## TG 20:4_32:2

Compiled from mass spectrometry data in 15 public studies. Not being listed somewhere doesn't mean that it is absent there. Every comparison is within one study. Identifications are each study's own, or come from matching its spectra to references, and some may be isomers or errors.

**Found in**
blood plasma (Homo sapiens) [4 studies]
liver (Mus musculus) [2 studies]
blood serum (Homo sapiens) [1 study]
umbilical cord blood plasma (Homo sapiens) [1 study]
feces (Homo sapiens) [1 study]
A549 cells (Homo sapiens) [1 study]
liver tumor (Mus musculus) [1 study]
blood plasma (Mus musculus) [1 study]
white adipose tissue (Myotis lucifugus) [1 study]
liver (Rattus norvegicus) [1 study]

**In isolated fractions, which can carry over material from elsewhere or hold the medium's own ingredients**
SH-SY5Y cells, endolysosomes (Homo sapiens) [1 study]

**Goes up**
long-chain triglyceride ketogenic diet vs control diet, in plasma of mice bearing WM3000 human melanoma xenografts: 3-fold (n=12)
LCT-MCT ketogenic diet vs control diet, in plasma of mice bearing WM3000 human melanoma xenografts: 4-fold (n=12)
TLR2 ligand (48 h) vs no ligand, both preloaded with acetylated LDL, in bone marrow-derived macrophages from male C57BL/6J mice: 2.1-fold (n=4)
TLR3 ligand (48 h) vs no ligand, both preloaded with acetylated LDL, in bone marrow-derived macrophages from male C57BL/6J mice: 10-fold (n=4)
TLR4 ligand (48 h) vs no ligand, both preloaded with acetylated LDL, in bone marrow-derived macrophages from male C57BL/6J mice: 26-fold (n=4)
TLR7 ligand (48 h) vs no ligand, both preloaded with acetylated LDL, in bone marrow-derived macrophages from male C57BL/6J mice: 18-fold (n=4)
TLR9 ligand (48 h) vs no ligand, both preloaded with acetylated LDL, in bone marrow-derived macrophages from male C57BL/6J mice: 2.4-fold (n=4)
high fat diet vs control diet, both PBS injected, in liver of adult male C57BL/6N mice: 4.4-fold (n=4)

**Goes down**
chronic 10% CCl4 vs olive oil control, in liver of adult male mice: 1.9-fold (n=6)